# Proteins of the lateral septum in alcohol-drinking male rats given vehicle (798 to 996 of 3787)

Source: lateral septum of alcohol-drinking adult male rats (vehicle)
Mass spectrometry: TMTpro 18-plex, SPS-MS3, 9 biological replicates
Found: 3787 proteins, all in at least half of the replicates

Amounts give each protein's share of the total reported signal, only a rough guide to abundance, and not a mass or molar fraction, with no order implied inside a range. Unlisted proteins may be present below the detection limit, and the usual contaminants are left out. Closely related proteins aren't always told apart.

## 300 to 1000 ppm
{"gene": "Abcb7", "protein_name": "Iron-sulfur clusters transporter ABCB7, mitochondrial"}
{"gene": "Abhd12", "protein_name": "Lysophosphatidylserine lipase ABHD12"}
{"gene": "Acadl", "protein_name": "Long-chain specific acyl-CoA dehydrogenase, mitochondrial"}
{"gene": "Adprh", "protein_name": "ADP-ribosylhydrolase ARH1"}
{"gene": "Aifm1", "protein_name": "Apoptosis-inducing factor 1, mitochondrial"}
{"gene": "Ak4", "protein_name": "Adenylate kinase 4, mitochondrial"}
{"gene": "Aldh1b1", "protein_name": "Aldehyde dehydrogenase X, mitochondrial"}
{"gene": "Apc", "protein_name": "Adenomatous polyposis coli protein"}
{"gene": "Apoe", "protein_name": "Apolipoprotein E"}
{"gene": "Arf5", "protein_name": "ADP-ribosylation factor 5"}
{"gene": "Arhgef2", "protein_name": "Rho guanine nucleotide exchange factor 2"}
{"gene": "Arl8b", "protein_name": "ADP-ribosylation factor-like protein 8B"}
{"gene": "Ass1", "protein_name": "Argininosuccinate synthase"}
{"gene": "Brsk1", "protein_name": "Serine/threonine-protein kinase BRSK1"}
{"gene": "Bzw1", "protein_name": "eIF5-mimic protein 2"}
{"gene": "Cadm3", "protein_name": "Cell adhesion molecule 3"}
{"gene": "Cald1", "protein_name": "Non-muscle caldesmon"}
{"gene": "Camsap1", "protein_name": "Calmodulin-regulated spectrin-associated protein 1"}
{"gene": "Cc2d1a", "protein_name": "Coiled-coil and C2 domain-containing protein 1A"}
{"gene": "Clic4", "protein_name": "Chloride intracellular channel protein 4"}
{"gene": "Clu", "protein_name": "Clusterin"}
{"gene": "Cmas", "protein_name": "N-acylneuraminate cytidylyltransferase"}
{"gene": "Cops4", "protein_name": "COP9 signalosome complex subunit 4"}
{"gene": "Coro1b", "protein_name": "Coronin-1B"}
{"gene": "Coro7", "protein_name": "Coronin-7"}
{"gene": "Cox6c2", "protein_name": "Cytochrome c oxidase subunit 6C-2"}
{"gene": "Ctsb", "protein_name": "Cathepsin B"}
{"gene": "Dctn4", "protein_name": "Dynactin subunit 4"}
{"gene": "Ddx46", "protein_name": "Probable ATP-dependent RNA helicase DDX46"}
{"gene": "Dnajc5", "protein_name": "DnaJ homolog subfamily C member 5"}
{"gene": "Eif3d", "protein_name": "Eukaryotic translation initiation factor 3 subunit D"}
{"gene": "Eif3e", "protein_name": "Eukaryotic translation initiation factor 3 subunit E"}
{"gene": "Etf1", "protein_name": "Eukaryotic peptide chain release factor subunit 1"}
{"gene": "Exoc2", "protein_name": "Exocyst complex component 2"}
{"gene": "Fabp5", "protein_name": "Fatty acid-binding protein 5"}
{"gene": "Flnc", "protein_name": "Filamin-C"}
{"gene": "Fubp1", "protein_name": "Far upstream element-binding protein 1"}
{"gene": "Gabbr1", "protein_name": "Gamma-aminobutyric acid type B receptor subunit 1"}
{"gene": "Gcc2", "protein_name": "GRIP and coiled-coil domain-containing protein 2"}
{"gene": "Git1", "protein_name": "ARF GTPase-activating protein GIT1"}
{"gene": "GLTP", "protein_name": "Glycolipid transfer protein"}
{"gene": "Golga4", "protein_name": "Golgin subfamily A member 4"}
{"gene": "Grpel1", "protein_name": "GrpE protein homolog 1, mitochondrial"}
{"gene": "Gtf2i", "protein_name": "General transcription factor II-I"}
{"gene": "Hnrnpl", "protein_name": "Heterogeneous nuclear ribonucleoprotein L"}
{"gene": "Ilf3", "protein_name": "Interleukin enhancer-binding factor 3"}
{"gene": "Kalrn", "protein_name": "Kalirin"}
{"gene": "Kcnab2", "protein_name": "Voltage-gated potassium channel subunit beta-2"}
{"gene": "Khsrp", "protein_name": "Far upstream element-binding protein 2"}
{"gene": "Kif1a", "protein_name": "Kinesin-like protein KIF1A"}
{"gene": "Kpnb1", "protein_name": "Importin subunit beta-1"}
{"gene": "Lrpap1", "protein_name": "Alpha-2-macroglobulin receptor-associated protein"}
{"gene": "Mapre2", "protein_name": "Microtubule-associated protein RP/EB family member 2"}
{"gene": "Mccc2", "protein_name": "Methylcrotonoyl-CoA carboxylase beta chain, mitochondrial"}
{"gene": "Mpp3", "protein_name": "MAGUK p55 subfamily member 3"}
{"gene": "Mras", "protein_name": "Ras-related protein M-Ras"}
{"gene": "Mt3", "protein_name": "Metallothionein-3"}
{"gene": "Mtpn", "protein_name": "Myotrophin"}
{"gene": "Naxd", "protein_name": "ATP-dependent (S)-NAD(P)H-hydrate dehydratase"}
{"gene": "Ndrg4", "protein_name": "Protein NDRG4"}
{"gene": "Nrdc", "protein_name": "Nardilysin"}
{"gene": "Oat", "protein_name": "Ornithine aminotransferase, mitochondrial"}
{"gene": "Opcml", "protein_name": "Opioid-binding protein/cell adhesion molecule"}
{"gene": "Padi2", "protein_name": "Protein-arginine deiminase type-2"}
{"gene": "Pak1", "protein_name": "Serine/threonine-protein kinase PAK 1"}
{"gene": "Pak2", "protein_name": "Serine/threonine-protein kinase PAK 2"}
{"gene": "Pak3", "protein_name": "Serine/threonine-protein kinase PAK 3"}
{"gene": "Pcyox1", "protein_name": "Prenylcysteine oxidase 1"}
{"gene": "Pcyt2", "protein_name": "Ethanolamine-phosphate cytidylyltransferase"}
{"gene": "Pde1b", "protein_name": "Dual specificity calcium/calmodulin-dependent 3',5'-cyclic nucleotide phosphodiesterase 1B"}
{"gene": "Pdpk1", "protein_name": "3-phosphoinositide-dependent protein kinase 1"}
{"gene": "Plppr4", "protein_name": "Phospholipid phosphatase-related protein type 4"}
{"gene": "Plxna3", "protein_name": "Plexin-A3"}
{"gene": "Ppp2r5b", "protein_name": "Serine/threonine-protein phosphatase 2A 56 kDa regulatory subunit beta isoform"}
{"gene": "Prkar1b", "protein_name": "cAMP-dependent protein kinase type I-beta regulatory subunit"}
{"gene": "Prph", "protein_name": "Peripherin"}
{"gene": "Prrc2a", "protein_name": "Protein PRRC2A"}
{"gene": "Psme1", "protein_name": "Proteasome activator complex subunit 1"}
{"gene": "Rab5a", "protein_name": "Ras-related protein Rab-5A"}
{"gene": "Rpl23", "protein_name": "Large ribosomal subunit protein uL14"}
{"gene": "Rpl5", "protein_name": "Large ribosomal subunit protein uL18"}
{"gene": "Rpn2", "protein_name": "Dolichyl-diphosphooligosaccharide--protein glycosyltransferase subunit 2"}
{"gene": "Rps11", "protein_name": "Small ribosomal subunit protein uS17"}
{"gene": "Rps7", "protein_name": "Small ribosomal subunit protein eS7"}
{"gene": "Scfd1", "protein_name": "Sec1 family domain-containing protein 1"}
{"gene": "Serbp1", "protein_name": "SERPINE1 mRNA-binding protein 1"}
{"gene": "Shroom2", "protein_name": "Protein Shroom2"}
{"gene": "Shtn1", "protein_name": "Shootin-1"}
{"gene": "Slc25a46", "protein_name": "Mitochondrial outer membrane protein SLC25A46"}
{"gene": "Slc2a3", "protein_name": "Solute carrier family 2, facilitated glucose transporter member 3"}
{"gene": "Syncrip", "protein_name": "Heterogeneous nuclear ribonucleoprotein Q"}
{"gene": "Tbce", "protein_name": "Tubulin-specific chaperone E"}
{"gene": "Tecpr1", "protein_name": "Tectonin beta-propeller repeat-containing protein 1"}
{"gene": "Tpd52l2", "protein_name": "Tumor protein D54"}
{"gene": "Tprg1l", "protein_name": "Tumor protein p63-regulated gene 1-like protein"}
{"gene": "Tuba8", "protein_name": "Tubulin alpha-8 chain"}
{"gene": "Txnrd1", "protein_name": "Thioredoxin reductase 1, cytoplasmic"}
{"gene": "Uba5", "protein_name": "Ubiquitin-like modifier-activating enzyme 5"}
{"gene": "Utrn", "protein_name": "Utrophin"}
{"gene": "Vps29", "protein_name": "Vacuolar protein sorting-associated protein 29"}
{"gene": "Vps33b", "protein_name": "Vacuolar protein sorting-associated protein 33B"}

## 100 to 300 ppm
{"gene_name": "Abcb8", "protein_name": "Mitochondrial potassium channel ATP-binding subunit"}
{"gene_name": "Abcd3", "protein_name": "ATP-binding cassette sub-family D member 3"}
{"gene_name": "Adh5", "protein_name": "Alcohol dehydrogenase class-3"}
{"gene_name": "Aldh4a1", "protein_name": "Delta-1-pyrroline-5-carboxylate dehydrogenase, mitochondrial"}
{"gene_name": "App", "protein_name": "Amyloid-beta precursor protein"}
{"gene_name": "Arhgdia", "protein_name": "Rho GDP-dissociation inhibitor 1"}
{"gene_name": "Armt1", "protein_name": "Damage-control phosphatase ARMT1"}
{"gene_name": "Atg7", "protein_name": "Ubiquitin-like modifier-activating enzyme ATG7"}
{"gene_name": "Cacna2d3", "protein_name": "Voltage-dependent calcium channel subunit alpha-2/delta-3"}
{"gene_name": "Camk2g", "protein_name": "Calcium/calmodulin-dependent protein kinase type II subunit gamma"}
{"gene_name": "Camk4", "protein_name": "Calcium/calmodulin-dependent protein kinase type IV"}
{"gene_name": "Capza2", "protein_name": "F-actin-capping protein subunit alpha-2"}
{"gene_name": "Cavin1", "protein_name": "Caveolae-associated protein 1"}
{"gene_name": "Ccdc51", "protein_name": "Mitochondrial potassium channel"}
{"gene_name": "Ccdc93", "protein_name": "Coiled-coil domain-containing protein 93"}
{"gene_name": "Cd47", "protein_name": "Leukocyte surface antigen CD47"}
{"gene_name": "Cdc37", "protein_name": "Hsp90 co-chaperone Cdc37"}
{"gene_name": "Celf2", "protein_name": "CUGBP Elav-like family member 2"}
{"gene_name": "Chgb", "protein_name": "Secretogranin-1"}
{"gene_name": "Cops2", "protein_name": "COP9 signalosome complex subunit 2"}
{"gene_name": "Cpt1a", "protein_name": "Carnitine O-palmitoyltransferase 1, liver isoform"}
{"gene_name": "Csnk1a1", "protein_name": "Casein kinase I isoform alpha"}
{"gene_name": "Cyb5r1", "protein_name": "NADH-cytochrome b5 reductase 1"}
{"gene_name": "Cyld", "protein_name": "Ubiquitin carboxyl-terminal hydrolase CYLD"}
{"gene_name": "Dync1i2", "protein_name": "Cytoplasmic dynein 1 intermediate chain 2"}
{"gene_name": "Dynll2", "protein_name": "Dynein light chain 2, cytoplasmic"}
{"gene_name": "Echdc1", "protein_name": "Ethylmalonyl-CoA decarboxylase"}
{"gene_name": "Ehd3", "protein_name": "EH domain-containing protein 3"}
{"gene_name": "Elob", "protein_name": "Elongin-B"}
{"gene_name": "Erlin2", "protein_name": "Erlin-2"}
{"gene_name": "Exoc3", "protein_name": "Exocyst complex component 3"}
{"gene_name": "Fam136a", "protein_name": "Protein FAM136A"}
{"gene_name": "Fgf12", "protein_name": "Fibroblast growth factor 12"}
{"gene_name": "Fhl1", "protein_name": "Four and a half LIM domains protein 1"}
{"gene_name": "Flot2", "protein_name": "Flotillin-2"}
{"gene_name": "Fnbp1l", "protein_name": "Formin-binding protein 1-like"}
{"gene_name": "Folh1", "protein_name": "Glutamate carboxypeptidase 2"}
{"gene_name": "G6pdx", "protein_name": "Glucose-6-phosphate 1-dehydrogenase"}
{"gene_name": "Gc", "protein_name": "Vitamin D-binding protein"}
{"gene_name": "Gdpd1", "protein_name": "Lysophospholipase D GDPD1"}
{"gene_name": "Ggt7", "protein_name": "Glutathione hydrolase 7"}
{"gene_name": "Gna13", "protein_name": "Guanine nucleotide-binding protein subunit alpha-13"}
{"gene_name": "Grb2", "protein_name": "Growth factor receptor-bound protein 2"}
{"gene_name": "Gucy1a1", "protein_name": "Guanylate cyclase soluble subunit alpha-1"}
{"gene_name": "Hcn1", "protein_name": "Potassium/sodium hyperpolarization-activated cyclic nucleotide-gated channel 1"}
{"gene_name": "Hmgb1", "protein_name": "High mobility group protein B1"}
{"gene_name": "Hnrnpd", "protein_name": "Heterogeneous nuclear ribonucleoprotein D0"}
{"gene_name": "Hnrnpdl", "protein_name": "Heterogeneous nuclear ribonucleoprotein D-like"}
{"gene_name": "Ilf2", "protein_name": "Interleukin enhancer-binding factor 2"}
{"gene_name": "Impa1", "protein_name": "Inositol monophosphatase 1"}
{"gene_name": "Itgb1", "protein_name": "Integrin beta-1"}
{"gene_name": "Kcnq2", "protein_name": "Potassium voltage-gated channel subfamily KQT member 2"}
{"gene_name": "Kidins220", "protein_name": "Kinase D-interacting substrate of 220 kDa"}
{"gene_name": "Lrrc59", "protein_name": "Leucine-rich repeat-containing protein 59"}
{"gene_name": "Lztfl1", "protein_name": "Leucine zipper transcription factor-like protein 1"}
{"gene_name": "Mgll", "protein_name": "Monoglyceride lipase"}
{"gene_name": "Mprip", "protein_name": "Myosin phosphatase Rho-interacting protein"}
{"gene_name": "Myl6", "protein_name": "Myosin light polypeptide 6"}
{"gene_name": "Myo5b", "protein_name": "Unconventional myosin-Vb"}
{"gene_name": "Nampt", "protein_name": "Nicotinamide phosphoribosyltransferase"}
{"gene_name": "Ndrg3", "protein_name": "Protein NDRG3"}
{"gene_name": "Nisch", "protein_name": "Nischarin"}
{"gene_name": "Nono", "protein_name": "Non-POU domain-containing octamer-binding protein"}
{"gene_name": "Ocrl", "protein_name": "Inositol polyphosphate 5-phosphatase OCRL"}
{"gene_name": "Olfm1", "protein_name": "Noelin"}
{"gene_name": "Osbpl1a", "protein_name": "Oxysterol-binding protein-related protein 1"}
{"gene_name": "Pir", "protein_name": "Pirin"}
{"gene_name": "Ppfia4", "protein_name": "Liprin-alpha-4"}
{"gene_name": "Prkag1", "protein_name": "5'-AMP-activated protein kinase subunit gamma-1"}
{"gene_name": "Psmb2", "protein_name": "Proteasome subunit beta type-2"}
{"gene_name": "Q00715", "protein_name": "Histone H2B type 1"}
{"gene_name": "Rab18", "protein_name": "Ras-related protein Rab-18"}
{"gene_name": "Rab35", "protein_name": "Ras-related protein Rab-35"}
{"gene_name": "Rab3b", "protein_name": "Ras-related protein Rab-3B"}
{"gene_name": "Rapgef4", "protein_name": "Rap guanine nucleotide exchange factor 4"}
{"gene_name": "Rasgrf2", "protein_name": "Ras-specific guanine nucleotide-releasing factor 2"}
{"gene_name": "Rogdi", "protein_name": "Protein rogdi homolog"}
{"gene_name": "Rpl23a", "protein_name": "Large ribosomal subunit protein uL23"}
{"gene_name": "Rpl24", "protein_name": "Large ribosomal subunit protein eL24"}
{"gene_name": "Rpl6", "protein_name": "Large ribosomal subunit protein eL6"}
{"gene_name": "Rps15a", "protein_name": "Small ribosomal subunit protein uS8"}
{"gene_name": "Rps8", "protein_name": "Small ribosomal subunit protein eS8"}
{"gene_name": "Scn2a", "protein_name": "Sodium channel protein type 2 subunit alpha"}
{"gene_name": "Scn2b", "protein_name": "Sodium channel regulatory subunit beta-2"}
{"gene_name": "Sfxn1", "protein_name": "Sideroflexin-1"}
{"gene_name": "Sgtb", "protein_name": "Small glutamine-rich tetratricopeptide repeat-containing protein beta"}
{"gene_name": "Slc6a17", "protein_name": "Sodium-dependent neutral amino acid transporter SLC6A17"}
{"gene_name": "Snx1", "protein_name": "Sorting nexin-1"}
{"gene_name": "Ssb", "protein_name": "Lupus La protein homolog"}
{"gene_name": "Sub1", "protein_name": "Activated RNA polymerase II transcriptional coactivator p15"}
{"gene_name": "Syt2", "protein_name": "Synaptotagmin-2"}
{"gene_name": "Tes", "protein_name": "Testin"}
{"gene_name": "Tfam", "protein_name": "Transcription factor A, mitochondrial"}
{"gene_name": "Them4", "protein_name": "Acyl-coenzyme A thioesterase THEM4"}
{"gene_name": "Timm44", "protein_name": "Mitochondrial import inner membrane translocase subunit TIM44"}
{"gene_name": "Trim3", "protein_name": "Tripartite motif-containing protein 3"}
{"gene_name": "Vamp7", "protein_name": "Vesicle-associated membrane protein 7"}
{"gene_name": "Vat1", "protein_name": "Synaptic vesicle membrane protein VAT-1 homolog"}